C1galt1, Glycoprotein-N-acetylgalactosamine 3-beta-galactosyltransferase 1, Mus musculus [Q9JJ06]

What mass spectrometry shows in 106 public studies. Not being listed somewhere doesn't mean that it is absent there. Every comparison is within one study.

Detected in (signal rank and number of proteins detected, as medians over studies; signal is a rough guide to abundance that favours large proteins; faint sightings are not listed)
* intestinal epithelial cells — rank 540 of 7300 (1 study)
* proximal colon — rank 820 of 5900 (1 study)
* colon epithelial cells — rank 900 of 5800 (4 studies, 620 to 1600)
* hepatoma cells — rank 1300 of 8600 (1 study)
* colon epithelium (Mus musculus with Citrobacter rodentium) — rank 1100 of 6300 (1 study)
* MIN6 cells — rank 1500 of 8300 (1 study)
* large intestine — rank 1500 of 7300 (1 study)
* Paneth cells (Mus musculus with Salmonella enterica) — rank 1200 of 4600 (1 study)
* pancreatic islets — rank 1500 of 7200 (4 studies, 810 to 1900)
* distal colon — rank 1400 of 6000 (1 study)
* small intestine epithelium — rank 1300 of 4900 (1 study)
* Paneth cells — rank 1300 of 4600 (1 study)
* gastric epithelial cells — rank 1300 of 4400 (1 study)
* submandibular gland — rank 1400 of 3900 (1 study)
* sublingual gland — rank 1500 of 3900 (1 study)
* ileum — rank 2000 of 6100 (1 study)
* sperm — rank 1700 of 4200 (1 study)
* small intestine — rank 2200 of 6900 (1 study)
* colon — rank 1600 of 3400 (9 studies, middle half 1200 to 1700)
* pancreas — rank 2500 of 7400 (2 studies)
* cecum — rank 2000 of 4200 (1 study)
* intestinal crypts — rank 1900 of 3800 (2 studies, 920 to 2800)
* pre-B cells — rank 1900 of 3100 (1 study)
* jejunum — rank 3200 of 7600 (2 studies, 2900 to 3600)
* embryonic fibroblasts — rank 3600 of 8800 (3 studies, 3200 to 4500)
* BV-2 cells — rank 3500 of 8100 (1 study)
* intestine — rank 3600 of 8000 (1 study)
* stomach — rank 3700 of 7700 (3 studies, 2400 to 4400)
* Th2 cells — rank 3700 of 7200 (1 study)
* activated splenocytes — rank 3200 of 5000 (1 study)
* liver-recruited macrophages — rank 3100 of 4600 (1 study)
* hepatocytes — rank 3800 of 7100 (2 studies, 2500 to 5200)
* immortalized bone marrow-derived macrophages — rank 3200 of 5100 (1 study)
* pancreatic cancer organoids — rank 3300 of 5100 (1 study)
* kidney tubules — rank 3600 of 6100 (2 studies, 3300 to 3900)
* kidney — rank 3800 of 6600 (9 studies, middle half 3300 to 4100)
* liver — rank 4000 of 7100 (19 studies, middle half 3500 to 4400)
* spleen B cells — rank 3600 of 5300 (1 study)
* CD8+ T cells — rank 4200 of 7100 (5 studies, 3100 to 4900)
* round spermatids — rank 3700 of 5200 (1 study)
* IMG microglial cells — rank 4600 of 8100 (1 study)
* Hepa 1-6 cells — rank 4600 of 7800 (1 study)
* hematopoietic progenitor cells — rank 4300 of 6600 (1 study)
* J774A.1 cells — rank 4100 of 5900 (1 study)
* CD4+ T cells — rank 4700 of 7500 (2 studies, 4500 to 5000)
* B16-F10 cells — rank 4800 of 7400 (1 study)
* fibroblasts — rank 4900 of 7900 (1 study)
* NIH-3T3 cells — rank 4600 of 6800 (2 studies, 4500 to 4700)
* C2C12 cells — rank 5000 of 7200 (1 study)
* spleen — rank 5500 of 8600 (2 studies, 5400 to 5600)
* spinal cord macrophages — rank 5400 of 8400 (1 study)
* ovary — rank 5400 of 7900 (1 study)
* primary neurons — rank 6100 of 9200 (1 study)

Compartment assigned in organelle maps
* endoplasmic reticulum and golgi apparatus — E14TG2a cells

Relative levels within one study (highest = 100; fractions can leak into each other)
* large intestine 100, small intestine 37, stomach 30, lung 12, down to kidney 5
* fractions of 4T1 cells: motile vesicles 100, 2800 g pellet 69, small extracellular vesicles 27, blebbisomes 21, down to large extracellular vesicles 13

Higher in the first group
* Compound 27 Elovl1 inhibitor (7 days) vs vehicle — membrane fraction of bone marrow cells from INR leukemic mice co-cultured with bone marrow endothelial cells — 1.7× (n=3)
* C. rodentium-attached vs non-attached cells, wild-type infection at 6 dpi — EpCAM+ colonic epithelial cells sorted from distal colon of C57BL/6 mice — 1.3× (n=3)
* Elp3 knockout vs control, both with 50 nM rapamycin — mouse EPP2 pancreatic cancer cells with doxycycline-induced Cas9 — 1.6× (n=5)
* 50 nM rapamycin (40 h) vs DMSO in Elp3 knockout cells — mouse EPP2 pancreatic cancer cells with doxycycline-induced Cas9 — 1.5× (n=5)
* hymeglusin vs untreated control — mouse small intestinal organoids grown in culture — 1.5× (n=3)
* 4 weeks vs 1 week of age — kidney of C57BL/6J mice — 1.5× (n=10)
* hepatocyte Tsc1 knockout with RagA GTP vs wild type — livers of adult female mice after 24 h fasting — 1.4× (n=4)
* hepatocyte-specific Atg7 knockout vs control — cytoplasmic fraction of livers from 3-month-old C57BL/6 mice — 2.7×
* hepatocyte Atg7 knockout with p62 S351A vs control — cytoplasmic fraction of livers from 3-month-old C57BL/6 mice — 2.6×
* hepatocyte Atg7 knockout with p62 T352A vs control — cytoplasmic fraction of livers from 3-month-old C57BL/6 mice — 2.2×
* IgE, IL-4 and IL-33 vs untreated — cultured primary mouse mast cells — 1.5× (n=4)
* beta-cell Atg7 knockout vs littermate control — islets of Langerhans from young adult mice — 1.4× (n=3)

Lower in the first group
* FOXK1 overexpression vs empty vector, both activated with CD3/CD28 for 48 h — primary CD4+ T cells from mice transduced with a Foxk1 vector vs primary CD4+ T cells from mice transduced with an empty vector — 1.6× (n=4)
* CD3/CD28 stimulation for 48 h vs not stimulated, Foxk1 knockout — CD8+ T cells from wild-type mice — 1.6× (n=4)
* germ-free vs conventional microbiota — cecum of adult female C57BL/6J mice — 2.7× (n=7)
* DSS colitis day 10 vs healthy — decellularized extracellular matrix of colon from mice — 7.9× (n=5)
* DSS colitis day 80 vs healthy — decellularized extracellular matrix of colon from mice — 9.6× (n=5)
* epithelial Dhps deletion vs floxed control, both infected with Citrobacter rodentium — isolated colonic epithelial cells of mice — 1.5× (n=3)
* day 3 vs day 0 of reprogramming, wild-type — mouse embryonic fibroblasts and early iPSC colonies during reprogramming with Yamanaka factors — 2.5× (n=3)
* IgE and IL-4 vs untreated — cultured primary mouse mast cells — 1.5× (n=4)
* Ndufs4 knockout vs non-targeting control — allograft tumors of mouse melanoma cells grown in C57BL/6 mice — 1.5× (n=4)
* round spermatids vs late diplotene spermatocytes — sorted male germ cells from mouse testis — 4.4× (n=3)
* 14-week-old vs 4-week-old females — sciatic nerve of C57BL/6J mice — quantified only in female 4 wk (n=3)

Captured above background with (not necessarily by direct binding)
* LysoTag (L+) lysosome IP vs control (L-) IP — lysosome immunoprecipitates from liver of adult mice — 40× (n=3)

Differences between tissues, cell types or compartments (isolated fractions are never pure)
* MoVes vs small EVs — extracellular vesicles from mouse 4T1 breast cancer cells — 4.2× higher (n=3)
* MoVes vs large EVs — extracellular vesicles from mouse 4T1 breast cancer cells — 6.6× higher (n=3)
* distal vs proximal colon epithelium — Mus musculus — quantified only in proximal colon (n=4)
* Lgr5-high cells vs Lgr5-low cells — Mus musculus — 1.7× lower (n=12)